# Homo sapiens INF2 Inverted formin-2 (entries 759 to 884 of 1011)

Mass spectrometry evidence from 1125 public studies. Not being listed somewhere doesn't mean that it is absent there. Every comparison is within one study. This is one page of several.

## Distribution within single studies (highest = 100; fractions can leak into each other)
  A549 cells 100, MCF7 cells 56, GAMG cells 48, U2OS cells 23, down to K562 cells 3
  SNU-387 cells 100, SNU-182 cells 68, Hep3B cells 55, PH5CH cells 53, down to HLE cells 13
  NCI-H1975 cells culture medium 100, NCI-H1437 cells culture medium 70, NCI-H23 cells culture medium 18
  GIN31 cells membranes 100, astrocytes membranes 48, GIN8 cells membranes 25, GIN28 cells membranes 15
  CaOV3 cells 100, SK-OV-3 cells 79, OVSAHO cells 66, KURAMOCHI cells 64, down to A2780 cells 11
  MDA-MB-231 cells 100, MCF10A cells 64, BT-549 cells 17

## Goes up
  osteogenic induction for 14 days vs growth medium (day 0), mock control cells, in human ASC/TERT1 adipose-derived mesenchymal stem cells carrying an empty vector: 1.7× (n=3)
  osteogenic induction for 14 days vs growth medium (day 0), control shRNA cells, in human ASC/TERT1 adipose-derived mesenchymal stem cells carrying a control shRNA vector: 1.6× (n=3)
  EBV infection (4 days) vs uninfected, in primary B cells isolated from human peripheral blood and cultured: 2.1× (n=3)
  EBV infection (7 days) vs uninfected, in primary B cells isolated from human peripheral blood and cultured: 2.2× (n=3)
  EBV infection (14 days) vs uninfected, in primary B cells isolated from human peripheral blood and cultured: 2× (n=3)
  activated platelet-rich plasma vs platelet-poor plasma, in blood plasma fractions of elderly patients after depletion of abundant proteins: 7.6× (n=32)
  hESC-macrophage engraftment vs no macrophages, day 3, in engineered cardiac microtissues from human embryonic stem cell-derived cardiomyocytes and fibroblasts: 1.7× (n=7)
  hESC-macrophage engraftment vs no macrophages, day 14, in engineered cardiac microtissues from human embryonic stem cell-derived cardiomyocytes and fibroblasts: 1.6× (n=9)
  rosiglitazone vs solvent control, in adipocytes differentiated in culture from stromal vascular fraction cells of human subcutaneous adipose tissue: 1.6× (n=7)
  embryoid body differentiation vs undifferentiated stem cells, in embryoid bodies differentiated from human HS980 embryonic stem cells vs human HS980 embryonic stem cells: 2.1× (n=3)
  Barrett's esophagus vs normal esophagus, in esophageal biopsies from humans: 4.1× (n=5)
  neoplastic parenchyma vs histologically healthy acinar parenchyma, in microdissected parenchymal regions of pancreas from pancreatic ductal adenocarcinoma patients: 2.6× (n=9)
  E326K GCase overexpression vs empty vector, in human Flp-In T-REx HEK293 cells inducibly expressing V5-FLAG-tagged GCase or empty vector: 1.4× (n=2)
  ATP5MG-tFT vs ILE-Deg-tFT expression, in human HEK293 Flp-In T-REx cells: 1.5× (n=4)
  AIFM1 knockout vs wild type, in AIFM1 complex size-exclusion fractions (100-200 kDa) of lysates from human HEK293T cells: quantified only in AIFM1 KO (n=4)
  serum-free substitute vs fetal bovine serum at seeding, 1 week culture, in 3D spheroids of primary human hepatocytes: 1.5× (n=4)
  induced hepatocytes vs iPSCs, both control, in induced hepatocytes differentiated from human iPSCs in culture vs human induced pluripotent stem cells: 2.2× (n=5)
  Ngn2-induced neurons (18 days) vs hiPSCs, in human hiPSC-derived Ngn2-induced neurons vs human hiPSCs: 2.9× (n=2)
  day 2 vs day 0 of neuronal differentiation, in H9 human embryonic stem cells differentiating into induced neurons by NGN2 induction: 1.7× (n=2)
  pro-fibrotic conditions (no bFGF, higher seeding density) vs control (bFGF), in decellularized extracellular matrix deposited by iPSC-derived cardiac fibroblasts: 1.8× (n=3)
  iPSC-derived endothelial cells (day 21) vs undifferentiated iPSCs, in human iPSC-derived endothelial cells vs human induced pluripotent stem cells: 4.9× (n=3)
  day 17 of differentiation vs day 0, in human induced pluripotent stem cells differentiated into keratinocytes in culture: 2.8× (n=5)
  day 4 of differentiation vs day 0 iPSCs, in human Ff-I01 iPSCs differentiated into hepatocyte-like cells in 2D culture: 2.3× (n=2)
  day 11 of differentiation vs day 0 iPSCs, in human Ff-I01 iPSCs differentiated into hepatocyte-like cells in 2D culture: 2.4× (n=3)
  day 13 of differentiation vs day 0 iPSCs, in human Ff-I01 iPSCs differentiated into hepatocyte-like cells in 2D culture: 3.7× (n=3)
  day 17 of differentiation vs day 0 iPSCs, in human Ff-I01 iPSCs differentiated into hepatocyte-like cells in 2D culture: 7.3× (n=2)
  day 21 of differentiation vs day 0 iPSCs, in human Ff-I01 iPSCs differentiated into hepatocyte-like cells in 2D culture: 5.8× (n=3)
  chronic BRAF-inhibitor resistant vs parental, both DMSO-treated, in human K029A melanoma cells: 1.5× (n=3)
  imatinib-resistant ImR vs parental K562, both drug-free, in human K562 chronic myeloid leukemia cells and their imatinib-resistant derivative ImR: 1.4× (n=4)
  differentiation day 4 (96 h) vs proliferating myoblasts (day -1), in immortalized human KM155C25 skeletal muscle satellite cells: 1.3× (n=3)
  HFrEF with right ventricular dysfunction vs non-failing donor hearts, in left ventricular myocardium of human hearts: 1.7× (n=10)
  M1 macrophages vs monocytes, in monocyte-derived myeloid cells from healthy human blood donors vs monocytes from healthy human blood donors: 7.4× (n=3)
  M2 macrophages vs monocytes, in monocyte-derived myeloid cells from healthy human blood donors vs monocytes from healthy human blood donors: 9.1× (n=3)
  FGF2 (24 h) vs control, in human MCF-7 breast cancer cells: 1.7× (n=3)
  FGF4 (24 h) vs control, in human MCF-7 breast cancer cells: 1.6× (n=3)
  palbociclib (7 days) vs DMSO, in serum-containing medium, in human MDA-MB-231 breast cancer cells: 1.8× (n=2)
  palbociclib (7 days) vs DMSO, serum-free medium for the last 24 h, in human MDA-MB-231 breast cancer cells: 1.7× (n=3)
  MDA-MB-231 triple-negative breast cancer cells vs non-tumorigenic MCF-10A cells, in human MDA-MB-231 breast cancer cells vs human MCF-10A breast epithelial cells: 1.6× (n=9)
  radioresistant vs parental (radiosensitive), in human MDA-MB-231 triple-negative breast cancer cells: 2.2× (n=3)
  PMA (96 h) vs untreated, in human MO3.13 oligodendroglial cell line: 1.6× (n=3)
  PMA vs untreated, in human MO3.13 oligodendroglial cell line: 2.3× (n=3)
  day 10 vs day 1 of differentiation, with IGF1, in primary human myotubes differentiated in culture from skeletal muscle myoblasts in serum-free medium: 1.7× (n=4)
  day 120 vs day 40 in hSYN1::dTomato+ neurons, in hSYN1::dTomato-positive cells FACS-sorted from telencephalic organoids grown from human H9 dual reporter stem cells: 1.8× (n=3)
  DOT1L inhibitor plus EZH2 inhibitor vs DMSO, in human OCI-Ly18 diffuse large B cell lymphoma cells: quantified only in Combination (n=4)
  pancreatoblastoma vs normal, in formalin-fixed paraffin-embedded pancreas tissue from people: 3.7× (n=9)
  pancreatic ductal adenocarcinoma vs normal, in formalin-fixed paraffin-embedded pancreas tissue from people: 14× (n=9)
  PC3 prostate cancer cells vs benign RWPE-1 cells, both in MEM, in human PC3 prostate cancer cells vs human RWPE-1 benign prostate epithelial cells: 2.5× (n=3)
  signet ring carcinoma cells vs non-cancerous epithelial cells, in laser-microdissected cells from formalin-fixed prostate tissue of a patient with signet ring cell carcinoma: 4.4× (n=3)
  STAU1 knockdown vs control, in human RD embryonal rhabdomyosarcoma cells: 3.2× (n=3)
  PMA-differentiated M0 macrophages vs undifferentiated THP-1 monocytes, in PMA-differentiated human THP-1 macrophages vs human THP-1 cells: 1.5× (n=3)
  2% DMSO vs N2B27 medium without DMSO, in human naive pluripotent stem cells differentiated in 2D culture toward trophectoderm: 2.3×

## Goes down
  22Rv1 prostate cancer cells vs benign RWPE-1 cells, both in MEM, in human 22Rv1 prostate cancer cells vs human RWPE-1 benign prostate epithelial cells: 2.9× (n=3)
  term vs second trimester gestation, in extracellular vesicles isolated from human amniotic fluid: 1.9× (n=6)
  prototypic OROV BeAn infection vs mock, in brain organoids derived from human induced pluripotent stem cells: 2.2× (n=3)
  novel reassortant OROV infection vs mock, in brain organoids derived from human induced pluripotent stem cells: 1.9× (n=3)
  BT-549 triple-negative breast cancer cells vs non-tumorigenic MCF-10A cells, in human BT-549 breast cancer cells vs human MCF-10A breast epithelial cells: 3.7× (n=9)
  SARS-CoV-2 infection (24 h) vs mock, in human Calu-3 cells: 1.3× (n=3)
  tazemetostat vs DMSO, wild-type HIV-1 infection, in human CD4+ T cells infected in vitro with wild-type HIV-1: 1.6× (n=6)
  inflamed Crohn's disease vs non-IBD control, in colon mucosa from surgical resections of humans: 1.7× (n=8)
  cortical organoids (IDMA medium) vs undifferentiated iPSCs, in 10-week cortical organoids differentiated from human induced pluripotent stem cells vs human induced pluripotent stem cells (UCLiOO017-A-1 line): 1.7× (n=3)
  cortical organoids (BrainPhys medium) vs undifferentiated iPSCs, in 10-week cortical organoids differentiated from human induced pluripotent stem cells vs human induced pluripotent stem cells (UCLiOO017-A-1 line): 2.4× (n=3)
  Plasmax vs DMEM culture medium, in human CRL-1620 brain cancer cells: 2.1× (n=3)
  Plasmax vs EMEM culture medium, in human CRL-1620 brain cancer cells: 2× (n=3)
  14 days of differentiation (PBS) vs undifferentiated, in human neural stem cells differentiated in culture for 14 days vs human neural stem cells in culture: 1.6× (n=3)
  30 days of differentiation vs undifferentiated stem cells, in human neocortex-derived neuroepithelial stem cell cultures: 1.7× (n=3)
  60 days of differentiation vs undifferentiated stem cells, in human neocortex-derived neuroepithelial stem cell cultures: 2.3× (n=3)
  90 days of differentiation vs undifferentiated stem cells, in human neocortex-derived neuroepithelial stem cell cultures: 2.3× (n=3)
  120 days of differentiation vs undifferentiated stem cells, in human neocortex-derived neuroepithelial stem cell cultures: 1.9× (n=2)
  doxycycline-induced EWSR1-FLI1 knockdown vs untreated, in human EW-1 Ewing sarcoma cells with doxycycline-inducible EWSR1-FLI1 shRNA: 1.6× (n=3)
  gefitinib-resistant HCC827/GR vs parental HCC827, in human HCC827 lung adenocarcinoma cells: 2× (n=3)
  20 µM berberine vs DMSO control, in human HCT116 colon cancer cells: 4.8× (n=3, technical repeats)
  40 µM berberine vs DMSO control, in human HCT116 colon cancer cells: 2.6× (n=3, technical repeats)
  AAV5 triple transfection (72 h) vs mock transfection, in human FreeStyle 293-F (HEK293) suspension cells: 2.1× (n=3)
  hypoxia (1% O2, 1 week) vs normoxia (21% O2), in human HEK293 wild-type cells: 1.7× (n=3)
  ATPAF1, ATPAF2 and FMC1 triple knockout vs wild type, in mitoplasts from human HEK293 cells: 3.5× (n=2)
  chronic heat stress 39 °C for 1 day vs 37 °C, wild type, in human HEK293T cells: 1.5× (n=3)
  miR-34a vs negative control siRNA, in human HEK293T cells: 1.3× (n=5)
  cysteine-free medium vs complete medium (24 h), in human HEK293T cells: 2× (n=4)
  MG132 vs DMSO in cysteine-free medium, in human HEK293T cells: 1.8× (n=4)
  10 µM tebufenpyrad vs DMSO control, 24 h, in differentiated human HepaRG liver cells: 1.5× (n=3)
  HNF4A DNA-binding domain deletion vs wild type, at day 9, in hepatic progenitor cells (day 9 of differentiation) derived from human embryonic stem cells: 1.6× (n=4)
  HNF4A DNA-binding domain deletion vs wild type, at day 16, in immature hepatocytes (day 16 of differentiation) derived from human embryonic stem cells: 2× (n=4)
  day 8 vs day 0 of neuronal differentiation, in H9 human embryonic stem cells differentiating into induced neurons by NGN2 induction: 1.6× (n=2)
  day 10 vs day 0 of neuronal differentiation, in H9 human embryonic stem cells differentiating into induced neurons by NGN2 induction: 1.6× (n=2)
  day 12 vs day 0 of neuronal differentiation, in H9 human embryonic stem cells differentiating into induced neurons by NGN2 induction: 1.7× (n=2)
  day 7 of neuronal induction vs undifferentiated iPSCs, in human iPSC-derived cells carrying doxycycline-inducible NGN2, cultured feeder-free: 2.4× (n=3)
  day 14 of neuronal induction vs undifferentiated iPSCs, in human iPSC-derived cells carrying doxycycline-inducible NGN2, cultured feeder-free: 2.1× (n=3)
  iPSC 201B7 vs parental dermal fibroblasts, in human induced pluripotent stem cells 201B7 vs human dermal fibroblasts HDF1388 in culture: 4.6× (n=3)
  passage 0 vs day 17 of differentiation, in human induced pluripotent stem cells differentiated into keratinocytes in culture: 1.9× (n=5)
  day 3 of neuronal differentiation vs undifferentiated iPSCs, in human KOLF2.1J iPSCs differentiated into neurons in culture: 1.8× (n=5)
  day 7 of neuronal differentiation vs undifferentiated iPSCs, in human KOLF2.1J iPSCs differentiated into neurons in culture: 7.6× (n=5)
  day 10 of neuronal differentiation vs undifferentiated iPSCs, in human KOLF2.1J iPSCs differentiated into neurons in culture: 10× (n=5)
  day 14 of neuronal differentiation vs undifferentiated iPSCs, in human KOLF2.1J iPSCs differentiated into neurons in culture: 11× (n=5); this study has 2 more such comparisons
  day 1 vs day 0 of doxycycline-induced NGN3 differentiation, in human NGN3-inducible iPSC-derived neurons (NGN3m line) differentiated in culture: 1.6× (n=3)
  day 3 vs day 0 of doxycycline-induced NGN3 differentiation, in human NGN3-inducible iPSC-derived neurons (NGN3m line) differentiated in culture: quantified only in Day 0 (n=3)
  day 5 vs day 0 of doxycycline-induced NGN3 differentiation, in human NGN3-inducible iPSC-derived neurons (NGN3m line) differentiated in culture: quantified only in Day 0 (n=3)
  LNCaP prostate cancer cells vs benign RWPE-1 cells, both in MEM, in human LNCaP prostate cancer cells vs human RWPE-1 benign prostate epithelial cells: 2.9× (n=3)
  day 15 of differentiation vs day 0, wild type, in human LUHMES cells differentiated towards neurons in culture: 3.1× (n=3)
  transformed M1B26 cells vs MCF10A cells, in FACS-sorted green-labelled human M1B26 cells (transformed MCF10A derivative) vs FACS-sorted red-labelled human MCF10A breast epithelial cells: 1.5× (n=5)
  co-culture with neural progenitor cells vs spheroids alone, in human MCF-7 breast cancer cells FACS-sorted from 3D spheroids: 1.5× (n=4)
  tamoxifen-resistant (TAMR) vs parental, both serum-starved and unstimulated, in human MCF7 breast cancer cells: 2.6× (n=3)
  tamoxifen-resistant (TAMR) cells with 4-hydroxytamoxifen vs parental cells in normal medium, in human MCF7 breast cancer cells: 2.9× (n=3)
  long-term estrogen deprivation vs parental regular medium, in human MCF7 breast cancer cells: 1.5× (n=3)
  CPYPP (10 µM, 24 h) vs untreated, in human MDA-MB-435 cells: 1.6× (n=2)
  100 nM crenolanib vs DMSO control, in human MOLM-14 acute myeloid leukemia cells: 1.6× (n=3)
  crenolanib plus HPI-1 combination vs DMSO control, in human MOLM-14 acute myeloid leukemia cells: 1.4× (n=3)
  CAF-induced MDSC vs immature dendritic cells, in monocyte-derived myeloid cells from healthy human blood donors: 2.2× (n=3)
  DNMT3L knockout vs wild type, in chromatin-enriched fraction of human H9 naive pluripotent stem cells: 1.8× (n=3)
  neural progenitor cells vs pluripotent stem cells, in neural progenitor cells differentiated from human induced pluripotent stem cells vs human induced pluripotent stem cells: 1.9× (n=6)
  5 uM brequinar (7 days) vs DMSO, in human PaTu-8902 pancreatic cancer cells: 1.6× (n=3)
  differentiated vs undifferentiated, wild type, in human SH-SY5Y neuroblastoma cells: 18× (n=3)
  retinoic acid in 3% FBS for 6 days vs undifferentiated, in human SH-SY5Y neuroblastoma cells: 1.8× (n=3)
  differentiation for 10 days vs undifferentiated, wild type, in human SH-SY5Y neuroblastoma cells: 1.6× (n=3)
  periprosthetic joint infection vs non-infectious arthroplasty failure, in sonicate fluid from arthroplasty components removed at revision surgery from people: 4.6× (n=24)
  oxaliplatin vs untreated, both with scramble siRNA, in human SW620 colorectal cancer cells: 18× (n=3)
  oxaliplatin vs untreated, both with OGT knockdown, in human SW620 colorectal cancer cells: 9.4× (n=3)
  chronic vs acute stimulation at day 8, in in vitro stimulated primary human T cells: 2.7× (n=3)
  Semliki Forest virus infection vs mock, in human THP-1 cells: 2.8× (n=4)
  DON vs untreated, in human U1 promonocytic cells latently infected with HIV-1: 1.3× (n=3)
  DON plus prostratin vs untreated, in human U1 promonocytic cells latently infected with HIV-1: 1.4× (n=3)